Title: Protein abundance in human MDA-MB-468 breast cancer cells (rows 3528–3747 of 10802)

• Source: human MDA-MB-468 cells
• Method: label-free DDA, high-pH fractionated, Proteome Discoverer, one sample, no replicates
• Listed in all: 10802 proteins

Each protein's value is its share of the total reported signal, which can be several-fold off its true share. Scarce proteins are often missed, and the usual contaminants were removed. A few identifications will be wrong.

TAB2: 35 ppm; UBE2G2: 35 ppm; ASPM: 35 ppm; CDCP1: 35 ppm; MRPL41: 35 ppm; ECE1: 35 ppm; LARP6: 35 ppm; USP19: 35 ppm; DHODH: 35 ppm; CCDC97: 35 ppm; PMS1: 35 ppm; ORC3: 35 ppm; YIPF3: 35 ppm; PRDM2: 35 ppm; STARD7: 35 ppm.
ARHGAP18: 35 ppm; GPATCH4: 35 ppm; NSUN4: 35 ppm; BSDC1: 35 ppm; MNAT1: 35 ppm; HGH1: 35 ppm; MCU: 35 ppm; ABCB7: 35 ppm; RBM5: 35 ppm; NT5DC2: 35 ppm; THUMPD3: 35 ppm; INPP5B: 35 ppm; SIN3B: 35 ppm; PRRC2B: 35 ppm; PALMD: 35 ppm.
DCK: 35 ppm; HDAC4: 35 ppm; CERT1: 35 ppm; NCK2: 35 ppm; NFIA: 35 ppm; GPATCH8: 35 ppm; UNC13B: 35 ppm; ACYP1: 35 ppm; EIF4EBP1: 35 ppm; USP12: 35 ppm; AFTPH: 35 ppm; TSC2: 35 ppm; BAG5: 35 ppm; ERCC5: 35 ppm; MARCKSL1: 35 ppm.
IBA57: 35 ppm; AAMDC: 35 ppm; EXOSC2: 35 ppm; RTF2: 35 ppm; LRIF1: 35 ppm; CRTAP: 35 ppm; GRK2: 35 ppm; AGO1: 34 ppm; NFIC: 34 ppm; LRCH4: 34 ppm; MICU2: 34 ppm; THNSL1: 34 ppm; GINS4: 34 ppm; ISY1: 34 ppm; DPP7: 34 ppm.
UBE2V1: 34 ppm; GOLPH3L: 34 ppm; PDK3: 34 ppm; ZNF281: 34 ppm; ABRAXAS2: 34 ppm; KIF22: 34 ppm; SLC1A3: 34 ppm; GBA1: 34 ppm; ERLEC1: 34 ppm; ABT1: 34 ppm; ORC2: 34 ppm; MRPS28: 34 ppm; UBE2Q1: 34 ppm; COMMD3: 34 ppm; PAK1: 34 ppm.
CYP4X1: 34 ppm; PRPF38B: 34 ppm; NUDT9: 34 ppm; RSBN1L: 34 ppm; SYTL4: 34 ppm; DDB2: 34 ppm; PAGE1: 34 ppm; PHPT1: 34 ppm; ZNHIT6: 34 ppm; MFAP1: 34 ppm; CYP20A1: 34 ppm; ALG2: 34 ppm; CDC123: 34 ppm; HIP1: 34 ppm; EPHA2: 34 ppm.
CCNT1: 34 ppm; NFYC: 34 ppm; OSBPL1A: 33 ppm; TTC5: 33 ppm; MRPS12: 33 ppm; EXOSC4: 33 ppm; STRN4: 33 ppm; SLC7A5: 33 ppm; MTUS1: 33 ppm; MGME1: 33 ppm; PDLIM2: 33 ppm; PPP1R11: 33 ppm; ANAPC2: 33 ppm; GRHL1: 33 ppm; P4HA1: 33 ppm.
GALT: 33 ppm; ASRGL1: 33 ppm; ATP5MK: 33 ppm; LLPH: 33 ppm; PHACTR4: 33 ppm; NOL9: 33 ppm; BRD8: 33 ppm; THADA: 33 ppm; VAV2: 33 ppm; PTK2: 33 ppm; BLTP3B: 33 ppm; ZNF346: 33 ppm; Q6ZSR9 (Uncharacterized protein FLJ45252): 33 ppm; NDUFAF1: 33 ppm; OXA1L: 33 ppm.
FHL3: 33 ppm; TRAPPC4: 33 ppm; RDH13: 33 ppm; KNL1: 33 ppm; USP4: 33 ppm; CEP192: 33 ppm; PIGO: 33 ppm; SPC25: 33 ppm; SH3KBP1: 33 ppm; WASHC4: 33 ppm; SLC27A1: 33 ppm; BCL9L: 33 ppm; HS1BP3: 33 ppm; AURKB: 33 ppm; VIPAS39: 33 ppm.
KIF16B: 33 ppm; CASP7: 33 ppm; MT-ATP6: 33 ppm; UCKL1: 33 ppm; TNPO2: 33 ppm; DPY30: 33 ppm; USP25: 33 ppm; PSME3IP1: 33 ppm; TIMM29: 33 ppm; GOLIM4: 33 ppm; SYF2: 33 ppm; STAG1: 33 ppm; AGMAT: 33 ppm; NOP9: 33 ppm; TAF6L: 33 ppm.
SMC6: 33 ppm; MSTO1: 33 ppm; RER1: 33 ppm; RIOK2: 33 ppm; CDKN2AIP: 33 ppm; C11orf68: 32 ppm; N4BP1: 32 ppm; CAMK1D: 32 ppm; ZC3H13: 32 ppm; MTCL2: 32 ppm; GDA: 32 ppm; PTP4A2: 32 ppm; USP48: 32 ppm; HSPA13: 32 ppm; STBD1: 32 ppm.
ZNF579: 32 ppm; MPG: 32 ppm; VPS33A: 32 ppm; EIF2D: 32 ppm; PRPF39: 32 ppm; TP53BP2: 32 ppm; KDM1B: 32 ppm; AGTRAP: 32 ppm; CEP350: 32 ppm; SIRT1: 32 ppm; TDRD3: 32 ppm; BABAM2: 32 ppm; POLR2C: 32 ppm; TERF2: 32 ppm; ZNF644: 32 ppm.
CASP8AP2: 32 ppm; ARHGEF6: 32 ppm; PCIF1: 32 ppm; NUBP1: 32 ppm; GGA3: 32 ppm; LY75: 32 ppm; RSRC2: 32 ppm; AJUBA: 32 ppm; IFI35: 32 ppm; PFN2: 32 ppm; DAXX: 32 ppm; H6PD: 32 ppm; ZZEF1: 32 ppm; PHLDB1: 32 ppm; AFF4: 32 ppm.
MGP: 32 ppm; NSD3: 32 ppm; AP1M1: 32 ppm; TRABD: 32 ppm; RCC1L: 32 ppm; NFU1: 32 ppm; BLTP3A: 32 ppm; MIX23: 32 ppm; DDRGK1: 32 ppm; ZBTB7B: 32 ppm; IKBKB: 32 ppm; MVB12A: 32 ppm; PPP2CA: 32 ppm; MAP2K4: 32 ppm; MRPS14: 32 ppm.
CASP2: 31 ppm; AIDA: 31 ppm; OSBPL8: 31 ppm; MTA3: 31 ppm; AKAP11: 31 ppm; TSEN34: 31 ppm; PHF10: 31 ppm; USP28: 31 ppm; CHCHD6: 31 ppm; LSM7: 31 ppm.